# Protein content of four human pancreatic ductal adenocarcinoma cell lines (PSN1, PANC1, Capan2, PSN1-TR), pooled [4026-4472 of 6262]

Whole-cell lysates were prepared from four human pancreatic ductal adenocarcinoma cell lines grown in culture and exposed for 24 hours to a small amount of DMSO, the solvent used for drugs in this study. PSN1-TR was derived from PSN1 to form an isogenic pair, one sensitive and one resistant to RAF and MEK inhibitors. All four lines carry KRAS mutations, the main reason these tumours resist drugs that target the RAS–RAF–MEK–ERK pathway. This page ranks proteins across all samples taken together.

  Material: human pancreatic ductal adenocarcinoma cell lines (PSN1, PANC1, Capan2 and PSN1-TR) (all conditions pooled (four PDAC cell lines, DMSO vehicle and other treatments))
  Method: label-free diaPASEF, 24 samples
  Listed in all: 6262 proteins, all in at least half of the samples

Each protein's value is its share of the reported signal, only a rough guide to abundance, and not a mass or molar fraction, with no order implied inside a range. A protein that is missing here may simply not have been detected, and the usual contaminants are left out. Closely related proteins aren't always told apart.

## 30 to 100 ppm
  AASS Alpha-aminoadipic semialdehyde synthase, mitochondrial
  ABT1 Activator of basal transcription 1
  ACAD8 Isobutyryl-CoA dehydrogenase, mitochondrial
  ACAP2 Arf-GAP with coiled-coil, ANK repeat and PH domain-containing protein 2
  ACBD5 Acyl-CoA-binding domain-containing protein 5
  ACBD6 Acyl-CoA-binding domain-containing protein 6
  ACSF2 Medium-chain acyl-CoA ligase ACSF2, mitochondrial
  ACSF3 Malonate--CoA ligase ACSF3, mitochondrial
  ACSL1 Long-chain-fatty-acid--CoA ligase 1
  ALAD Delta-aminolevulinic acid dehydratase
  ALDH16A1 Aldehyde dehydrogenase family 16 member A1
  ALG5 Dolichyl-phosphate beta-glucosyltransferase
  AP1S1 AP-1 complex subunit sigma-1A
  AP1S3 AP-1 complex subunit sigma-3
  AP3S1 AP-3 complex subunit sigma-1
  APC Adenomatous polyposis coli protein
  APOBEC3C DNA dC->dU-editing enzyme APOBEC-3C
  ARB2A Cotranscriptional regulator ARB2A
  ARHGEF28 Rho guanine nucleotide exchange factor 28
  ARID4B AT-rich interactive domain-containing protein 4B
  ARIH1 E3 ubiquitin-protein ligase ARIH1
  ARK2N Protein ARK2N
  ARL6IP1 ADP-ribosylation factor-like protein 6-interacting protein 1
  ASCC2 Activating signal cointegrator 1 complex subunit 2
  ASF1A Histone chaperone ASF1A
  ASH2L Set1/Ash2 histone methyltransferase complex subunit ASH2
  ATAD2 ATPase family AAA domain-containing protein 2
  ATAD2B ATPase family AAA domain-containing protein 2B
  ATG9A Autophagy-related protein 9A
  ATM Serine-protein kinase ATM
  ATN1 Atrophin-1
  ATP2B3 Plasma membrane calcium-transporting ATPase 3
  ATP5PF ATP synthase peripheral stalk subunit F6, mitochondrial
  AURKB Aurora kinase B
  BCR Breakpoint cluster region protein
  BET1L BET1-like protein
  BPNT2 Golgi-resident adenosine 3',5'-bisphosphate 3'-phosphatase
  BRAP BRCA1-associated protein
  BRAT1 Integrator complex assembly factor BRAT1
  BRD8 Bromodomain-containing protein 8
  BTN2A1 Butyrophilin subfamily 2 member A1
  BUD13 BUD13 homolog
  BUD31 Protein BUD31 homolog
  C5orf24 UPF0461 protein C5orf24
  C6orf120 UPF0669 protein C6orf120
  C8orf82 UPF0598 protein C8orf82
  CALCOCO1 Calcium-binding and coiled-coil domain-containing protein 1
  CASC3 Protein CASC3
  CBX8 Chromobox protein homolog 8
  CC2D1B Coiled-coil and C2 domain-containing protein 1B
  CCDC186 Coiled-coil domain-containing protein 186
  CCNYL1 Cyclin-Y-like protein 1
  CDIPT CDP-diacylglycerol--inositol 3-phosphatidyltransferase
  CDKN1B Cyclin-dependent kinase inhibitor 1B
  CEP131 Centrosomal protein of 131 kDa
  CEP250 Centrosome-associated protein CEP250
  CEP350 Centrosome-associated protein 350
  CEP85 Centrosomal protein of 85 kDa
  CETN3 Centrin-3
  CHD2 Chromodomain-helicase-DNA-binding protein 2
  CHD8 Chromodomain-helicase-DNA-binding protein 8
  CHM Rab proteins geranylgeranyltransferase component A 1
  CHMP4A Charged multivesicular body protein 4a
  CLASP1 CLIP-associating protein 1
  CMC4 Cx9C motif-containing protein 4
  CMTM6 CKLF-like MARVEL transmembrane domain-containing protein 6
  CNST Consortin
  COG4 Conserved oligomeric Golgi complex subunit 4
  COPS7B COP9 signalosome complex subunit 7b
  COQ9 Ubiquinone biosynthesis protein COQ9, mitochondrial
  CREBBP CREB-binding protein
  CTBP2 C-terminal-binding protein 2
  CTDSPL2 CTD small phosphatase-like protein 2
  CTH Cystathionine gamma-lyase
  CTSL Procathepsin L
  CWC25 Pre-mRNA-splicing factor CWC25 homolog
  CYFIP2 Cytoplasmic FMR1-interacting protein 2
  CYTH1 Cytohesin-1
  DCTN6 Dynactin subunit 6
  DDX51 ATP-dependent RNA helicase DDX51
  DDX55 ATP-dependent RNA helicase DDX55
  DENND10 DENN domain-containing protein 10
  DENND4C DENN domain-containing protein 4C
  DGCR8 Microprocessor complex subunit DGCR8
  DHRS3 Short-chain dehydrogenase/reductase 3
  DHRS9 Dehydrogenase/reductase SDR family member 9
  DHTKD1 2-oxoadipate dehydrogenase complex component E1
  DLG5 Disks large homolog 5
  DNAAF10 Dynein axonemal assembly factor 10
  DNAH6 Dynein axonemal heavy chain 6
  DNAJC19 Mitochondrial import inner membrane translocase subunit TIM14
  DNASE2 Deoxyribonuclease-2-alpha
  DROSHA Ribonuclease 3
  DTNBP1 Dysbindin
  DUSP23 Dual specificity protein phosphatase 23
  DVL2 Segment polarity protein dishevelled homolog DVL-2
  E2F4 Transcription factor E2F4
  EARS2 Nondiscriminating glutamyl-tRNA synthetase EARS2, mitochondrial
  ECSIT Evolutionarily conserved signaling intermediate in Toll pathway, mitochondrial
  ECT2 Protein ECT2
  EED Polycomb protein EED
  EHBP1L1 EH domain-binding protein 1-like protein 1
  EIF5A2 Eukaryotic translation initiation factor 5A-2
  ELOVL1 Very long chain fatty acid elongase 1
  EML2 Echinoderm microtubule-associated protein-like 2
  ENG Endoglin
  ENGASE Cytosolic endo-beta-N-acetylglucosaminidase
  ERCC3 General transcription and DNA repair factor IIH helicase/translocase subunit XPB
  ERGIC3 Endoplasmic reticulum-Golgi intermediate compartment protein 3
  ERLIN2 Erlin-2
  FAM169A Soluble lamin-associated protein of 75 kDa
  FAM234A Protein FAM234A
  FAM3C Protein FAM3C
  FASTKD5 FAST kinase domain-containing protein 5, mitochondrial
  FBLIM1 Filamin-binding LIM protein 1
  FBXW11 F-box/WD repeat-containing protein 11
  FCHSD2 F-BAR and double SH3 domains protein 2
  FNDC3B Fibronectin type III domain-containing protein 3B
  FTSJ1 tRNA (cytidine(32)/guanosine(34)-2'-O)-methyltransferase
  FUCA2 Plasma alpha-L-fucosidase
  FUT11 GDP-fucose protein O-fucosyltransferase 4
  GABPA GA-binding protein alpha chain
  GALK2 N-acetylgalactosamine kinase
  GALM Galactose mutarotase
  GATAD1 GATA zinc finger domain-containing protein 1
  GGA1 ADP-ribosylation factor-binding protein GGA1
  GGCT Gamma-glutamylcyclotransferase
  GNAQ Guanine nucleotide-binding protein G(q) subunit alpha
  GNL1 Guanine nucleotide-binding protein-like 1
  GPAA1 GPI-anchor transamidase component GPAA1
  GPSM1 G-protein-signaling modulator 1
  GRN Progranulin
  GTF2H1 General transcription factor IIH subunit 1
  GTF2H2 General transcription factor IIH subunit 2
  GUF1 Translation factor GUF1, mitochondrial
  GULP1 PTB domain-containing engulfment adapter protein 1
  HAUS3 HAUS augmin-like complex subunit 3
  HEXA Beta-hexosaminidase subunit alpha
  HGH1 Protein HGH1 homolog
  HIP1R Huntingtin-interacting protein 1-related protein
  HIVEP2 Transcription factor HIVEP2
  HOMER3 Homer protein homolog 3
  HOOK2 Protein Hook homolog 2
  HPS3 BLOC-2 complex member HPS3
  HS2ST1 Heparan sulfate 2-O-sulfotransferase 1
  HSPA13 Heat shock 70 kDa protein 13
  HSPG2 Basement membrane-specific heparan sulfate proteoglycan core protein
  ID1 DNA-binding protein inhibitor ID-1
  IFI35 Interferon-induced 35 kDa protein
  IKBKG NF-kappa-B essential modulator
  INPP4A Inositol polyphosphate-4-phosphatase type I A
  INPP5B Type II inositol 1,4,5-trisphosphate 5-phosphatase
  INTS11 Integrator complex subunit 11
  INTS4 Integrator complex subunit 4
  ISG20L2 Interferon-stimulated 20 kDa exonuclease-like 2
  ITCH E3 ubiquitin-protein ligase Itchy homolog
  ITGB3 Integrin beta-3
  ITPRID2 Protein ITPRID2
  ITSN2 Intersectin-2
  JMJD6 Bifunctional arginine demethylase and lysyl-hydroxylase JMJD6
  KANK1 KN motif and ankyrin repeat domain-containing protein 1
  KANSL1 KAT8 regulatory NSL complex subunit 1
  KAT7 Histone acetyltransferase KAT7
  KIAA1143 Uncharacterized protein KIAA1143
  KIDINS220 Kinase D-interacting substrate of 220 kDa
  KIF23 Kinesin-like protein KIF23
  KIFAP3 Kinesin-associated protein 3
  KMT2A Histone-lysine N-methyltransferase 2A
  KNTC1 Kinetochore-associated protein 1
  KRR1 KRR1 small subunit processome component homolog
  LAMTOR3 Ragulator complex protein LAMTOR3
  LAMTOR5 Ragulator complex protein LAMTOR5
  LDLR Low-density lipoprotein receptor
  LGALS8 Galectin-8
  LIMD1 LIM domain-containing protein 1
  LLGL2 LLGL scribble cell polarity complex component 2
  LMAN2L VIP36-like protein
  LMF1 Lipase maturation factor 1
  LMOD3 Leiomodin-3
  LRIF1 Ligand-dependent nuclear receptor-interacting factor 1
  LY75 Lymphocyte antigen 75
  MACROH2A2 Core histone macro-H2A.2
  MAN1B1 Endoplasmic reticulum mannosyl-oligosaccharide 1,2-alpha-mannosidase
  MAN2B1 Lysosomal alpha-mannosidase
  MAP2 Microtubule-associated protein 2
  MAZ Myc-associated zinc finger protein
  MCAT Malonyl-CoA-acyl carrier protein transacylase, mitochondrial
  MCM3AP Germinal-center associated nuclear protein
  MED10 Mediator of RNA polymerase II transcription subunit 10
  MED27 Mediator of RNA polymerase II transcription subunit 27
  MED9 Mediator of RNA polymerase II transcription subunit 9
  METTL8 tRNA N(3)-cytidine methyltransferase METTL8, mitochondrial
  MGRN1 E3 ubiquitin-protein ligase MGRN1
  MID1 E3 ubiquitin-protein ligase Midline-1
  MIGA1 Mitoguardin 1
  MIPEP Mitochondrial intermediate peptidase
  MKLN1 Muskelin
  MKRN2 E3 ubiquitin-protein ligase makorin-2
  MLKL Mixed lineage kinase domain-like protein
  MLPH Melanophilin
  MON1B Vacuolar fusion protein MON1 homolog B
  MON2 Protein MON2 homolog
  MORC2 ATPase MORC2
  MOSPD2 Motile sperm domain-containing protein 2
  MRM3 rRNA methyltransferase 3, mitochondrial
  MRPL16 Large ribosomal subunit protein uL16m
  MRPL17 Large ribosomal subunit protein bL17m
  MRPL28 Large ribosomal subunit protein bL28m
  MRPL58 Large ribosomal subunit protein mL62
  MRPS31 Small ribosomal subunit protein mS31
  MSMO1 Methylsterol monooxygenase 1
  MSRA Mitochondrial peptide methionine sulfoxide reductase
  MT-CO3 Cytochrome c oxidase subunit 3
  MTHFD1L Monofunctional C1-tetrahydrofolate synthase, mitochondrial
  MTM1 Myotubularin
  MTMR6 Phosphatidylinositol-3,5-bisphosphate 3-phosphatase MTMR6
  MTR Methionine synthase
  MYADM Myeloid-associated differentiation marker
  MYO9B Unconventional myosin-IXb
  N4BP1 NEDD4-binding protein 1
  NBEAL2 Neurobeachin-like protein 2
  NCBP2 Nuclear cap-binding protein subunit 2
  NDUFA2 NADH dehydrogenase [ubiquinone] 1 alpha subcomplex subunit 2
  NDUFAF6 NADH dehydrogenase (ubiquinone) complex I, assembly factor 6
  NDUFB3 NADH dehydrogenase [ubiquinone] 1 beta subcomplex subunit 3
  NDUFS7 NADH dehydrogenase [ubiquinone] iron-sulfur protein 7, mitochondrial
  NEBL Nebulette
  NEK7 Serine/threonine-protein kinase Nek7
  NEU1 Sialidase-1
  NEXN Nexilin
  NF2 Merlin
  NFAT5 Nuclear factor of activated T-cells 5
  NFIX Nuclear factor 1 X-type
  NFRKB Nuclear factor related to kappa-B-binding protein
  NFU1 NFU1 iron-sulfur cluster scaffold homolog, mitochondrial
  NISCH Nischarin
  NMRAL1 NmrA-like family domain-containing protein 1
  NT5C3B 7-methylguanosine phosphate-specific 5'-nucleotidase
  NTPCR Cancer-related nucleoside-triphosphatase
  NUBPL Iron-sulfur cluster transfer protein NUBPL
  NUCKS1 Nuclear ubiquitous casein and cyclin-dependent kinase substrate 1
  NUDT16 U8 snoRNA-decapping enzyme
  NUDT9 ADP-ribose pyrophosphatase, mitochondrial
  NUP58 Nucleoporin p58/p45
  NXN Nucleoredoxin
  OGFOD3 2-oxoglutarate and iron-dependent oxygenase domain-containing protein 3
  OSBPL6 Oxysterol-binding protein-related protein 6
  OTUD5 OTU domain-containing protein 5
  OTULIN Ubiquitin thioesterase otulin
  PAAF1 Proteasomal ATPase-associated factor 1
  PAK1 Serine/threonine-protein kinase PAK 1
  PARD3 Partitioning defective 3 homolog
  PAXBP1 PAX3- and PAX7-binding protein 1
  PDCD2L Programmed cell death protein 2-like
  PEDS1 Plasmanylethanolamine desaturase 1
  PELO Protein pelota homolog
  PEX3 Peroxisomal biogenesis factor 3
  PHAX Phosphorylated adapter RNA export protein
  PHC2 Polyhomeotic-like protein 2
  PHF10 PHD finger protein 10
  PI4KA Phosphatidylinositol 4-kinase alpha
  PIGX GPI alpha-1,4-mannosyltransferase I, stabilizing subunit
  PIK3C3 Phosphatidylinositol 3-kinase catalytic subunit type 3
  PIK3R1 Phosphatidylinositol 3-kinase regulatory subunit alpha
  PIK3R4 Phosphoinositide 3-kinase regulatory subunit 4
  PIP4K2B Phosphatidylinositol 5-phosphate 4-kinase type-2 beta
  PITPNA Phosphatidylinositol transfer protein alpha isoform
  PKP2 Plakophilin-2
  PLAUR Urokinase plasminogen activator surface receptor
  PLCD3 1-phosphatidylinositol 4,5-bisphosphate phosphodiesterase delta-3
  PLEKHG3 Pleckstrin homology domain-containing family G member 3
  PLXNA1 Plexin-A1
  PLXNA3 Plexin-A3
  PMS1 PMS1 protein homolog 1
  PMS2 Mismatch repair endonuclease PMS2
  PNPLA2 Patatin-like phospholipase domain-containing protein 2
  POLA2 DNA polymerase alpha subunit B
  POLG DNA polymerase subunit gamma-1
  POLR2F DNA-directed RNA polymerases I, II, and III subunit RPABC2
  POLR3G DNA-directed RNA polymerase III subunit RPC7
  POMP Proteasome maturation protein
  PPCS Phosphopantothenate--cysteine ligase
  PPIL2 RING-type E3 ubiquitin-protein ligase PPIL2
  PPIP5K1 Inositol hexakisphosphate and diphosphoinositol-pentakisphosphate kinase 1
  PPIP5K2 Inositol hexakisphosphate and diphosphoinositol-pentakisphosphate kinase 2
  PPP1R18 Phostensin
  PPP4C Serine/threonine-protein phosphatase 4 catalytic subunit
  PPP4R4 Serine/threonine-protein phosphatase 4 regulatory subunit 4
  PRKAB2 5'-AMP-activated protein kinase subunit beta-2
  PRR14L Protein PRR14L
  PSPH Phosphoserine phosphatase
  PTGFRN Prostaglandin F2 receptor negative regulator
  PTPRE Receptor-type tyrosine-protein phosphatase epsilon
  PTPRK Receptor-type tyrosine-protein phosphatase kappa
  PTRH1 Peptidyl-tRNA hydrolase
  PVR Poliovirus receptor
  QTRT1 Queuine tRNA-ribosyltransferase catalytic subunit 1
  RAB12 Ras-related protein Rab-12
  RAB13 Ras-related protein Rab-13
  RAB20 Ras-related protein Rab-20
  RAB9A Ras-related protein Rab-9A
  RAMAC RNA guanine-N7 methyltransferase activating subunit
  RAP2B Ras-related protein Rap-2b
  RAPGEF6 Rap guanine nucleotide exchange factor 6
  RASAL2 Ras GTPase-activating protein nGAP
  RB1CC1 RB1-inducible coiled-coil protein 1
  RBBP5 Retinoblastoma-binding protein 5
  RBIS Ribosomal biogenesis factor
  RBM42 RNA-binding protein 42
  RBM47 RNA-binding protein 47
  REEP4 Receptor expression-enhancing protein 4
  RGS19 Regulator of G-protein signaling 19
  RHOT1 Mitochondrial Rho GTPase 1
  RIN1 Ras and Rab interactor 1
  RINT1 RAD50-interacting protein 1
  RIOK3 Serine/threonine-protein kinase RIO3
  RNF123 E3 ubiquitin-protein ligase RNF123
  RNF181 E3 ubiquitin-protein ligase RNF181
  RPA3 Replication protein A 14 kDa subunit
  RPAP1 RNA polymerase II-associated protein 1
  RPP38 Ribonuclease P protein subunit p38
  RPP40 Ribonuclease P protein subunit p40
  RPS6KA5 Ribosomal protein S6 kinase alpha-5
  RPTOR Regulatory-associated protein of mTOR
  RUNX2 Runt-related transcription factor 2
  RUSF1 RUS family member 1
  S100A2 Protein S100-A2
  SAMD9 Sterile alpha motif domain-containing protein 9
  SAP30 Histone deacetylase complex subunit SAP30
  SCD Stearoyl-CoA desaturase
  SCFD2 Sec1 family domain-containing protein 2
  SEC14L2 SEC14-like protein 2
  SEC24A Protein transport protein Sec24A
  SELENOF Selenoprotein F
  SELENOT Thioredoxin reductase-like selenoprotein T
  SESN2 Sestrin-2
  SETDB1 Histone-lysine N-methyltransferase SETDB1
  SFXN2 Sideroflexin-2
  SFXN4 Sideroflexin-4
  SH3BGRL2 SH3 domain-binding glutamic acid-rich-like protein 2
  SH3BP4 SH3 domain-binding protein 4
  SHMT1 Serine hydroxymethyltransferase, cytosolic
  SHOC2 Leucine-rich repeat protein SHOC-2
  SIN3B Paired amphipathic helix protein Sin3b
  SIPA1L3 Signal-induced proliferation-associated 1-like protein 3
  SLBP Histone RNA hairpin-binding protein
  SLC25A22 Mitochondrial glutamate carrier 1
  SLC25A4 ADP/ATP translocase 1
  SLC4A11 Solute carrier family 4 member 11
  SLC4A1AP Kanadaptin
  SMC5 Structural maintenance of chromosomes protein 5
  SMPD4 Sphingomyelin phosphodiesterase 4
  SNAP29 Synaptosomal-associated protein 29
  SNTB2 Beta-2-syntrophin
  SNUPN Snurportin-1
  SNX15 Sorting nexin-15
  SP110 Sp110 nuclear body protein
  SP3 Transcription factor Sp3
  SPAST Spastin
  SPECC1 Cytospin-B
  SPIN1 Spindlin-1
  SRSF5 Serine/arginine-rich splicing factor 5
  SRXN1 Sulfiredoxin-1
  ST7 Suppressor of tumorigenicity 7 protein
  STAG1 Cohesin subunit SA-1
  STAMBPL1 AMSH-like protease
  STX18 Syntaxin-18
  STX7 Syntaxin-7
  STXBP5 Syntaxin-binding protein 5
  SUGP1 SURP and G-patch domain-containing protein 1
  SYNE1 Nesprin-1
  SYNE2 Nesprin-2
  SYNPO Synaptopodin
  SYTL2 Synaptotagmin-like protein 2
  TACC1 Transforming acidic coiled-coil-containing protein 1
  TAF6 Transcription initiation factor TFIID subunit 6
  TAF6L TAF6-like RNA polymerase II p300/CBP-associated factor-associated factor 65 kDa subunit 6L
  TANC1 Protein TANC1
  TBC1D20 TBC1 domain family member 20
  TBC1D22A TBC1 domain family member 22A
  TBC1D5 TBC1 domain family member 5
  TBCK TBC domain-containing protein kinase-like protein
  TFB1M Dimethyladenosine transferase 1, mitochondrial
  TFG Protein TFG
  TLE3 Transducin-like enhancer protein 3
  TLE5 TLE family member 5
  TM7SF3 Transmembrane 7 superfamily member 3
  TMCC1 Transmembrane and coiled-coil domains protein 1
  TMED3 Transmembrane emp24 domain-containing protein 3
  TMED9 Transmembrane emp24 domain-containing protein 9
  TMEM245 Transmembrane protein 245
  TMEM41A Transmembrane protein 41A
  TMEM70 Transmembrane protein 70, mitochondrial
  TMEM87B Transmembrane protein 87B
  TMF1 TATA element modulatory factor
  TOM1 Target of Myb1 membrane trafficking protein
  TONSL Tonsoku-like protein
  TOR3A Torsin-3A
  TP53BP2 Apoptosis-stimulating of p53 protein 2
  TPRG1L Tumor protein p63-regulated gene 1-like protein
  TRAFD1 TRAF-type zinc finger domain-containing protein 1
  TRAPPC1 Trafficking protein particle complex subunit 1
  TRAPPC9 Trafficking protein particle complex subunit 9
  TRIM56 E3 ubiquitin-protein ligase TRIM56
  TRIP4 Activating signal cointegrator 1
  TRIR Telomerase RNA component interacting RNase
  TRMT61B tRNA (adenine(58)-N(1))-methyltransferase, mitochondrial
  TRPV2 Transient receptor potential cation channel subfamily V member 2
  TSPYL1 Testis-specific Y-encoded-like protein 1
  TWNK Twinkle mtDNA helicase
  UBASH3B Ubiquitin-associated and SH3 domain-containing protein B
  UBE2A Ubiquitin-conjugating enzyme E2 A
  UBP1 Upstream-binding protein 1
  UBR3 E3 ubiquitin-protein ligase UBR3
  UBTD2 Ubiquitin domain-containing protein 2
  UGT8 2-hydroxyacylsphingosine 1-beta-galactosyltransferase
  UNG Uracil-DNA glycosylase
  USP16 Ubiquitin carboxyl-terminal hydrolase 16
  USP32 Ubiquitin carboxyl-terminal hydrolase 32
  VAMP7 Vesicle-associated membrane protein 7
  VEZT Vezatin
  VHL von Hippel-Lindau disease tumor suppressor
  VILL Villin-like protein
  VMP1 Vacuole membrane protein 1
  VPS11 Vacuolar protein sorting-associated protein 11 homolog
  VPS37A Vacuolar protein sorting-associated protein 37A
  VPS39 Vam6/Vps39-like protein
  VPS51 Vacuolar protein sorting-associated protein 51 homolog
  VPS54 Vacuolar protein sorting-associated protein 54
  WDCP WD repeat and coiled-coil-containing protein
  WWOX WW domain-containing oxidoreductase
  XPNPEP3 Xaa-Pro aminopeptidase 3
  XPO6 Exportin-6
  XRCC4 DNA repair protein XRCC4
  YTHDC1 YTH domain-containing protein 1
  ZBTB21 Zinc finger and BTB domain-containing protein 21
  ZC3H11A Zinc finger CCCH domain-containing protein 11A
  ZC3H7A Zinc finger CCCH domain-containing protein 7A
  ZC3H7B Zinc finger CCCH domain-containing protein 7B
  ZC3HAV1L Zinc finger CCCH-type antiviral protein 1-like
  ZFYVE1 Zinc finger FYVE domain-containing protein 1
  ZGPAT Zinc finger CCCH-type with G patch domain-containing protein
  ZNF44 Zinc finger protein 44
  ZNF592 Zinc finger protein 592
  ZNF66 Zinc finger protein 66
  ZNF662 Zinc finger protein 662
  ZNF740 Zinc finger protein 740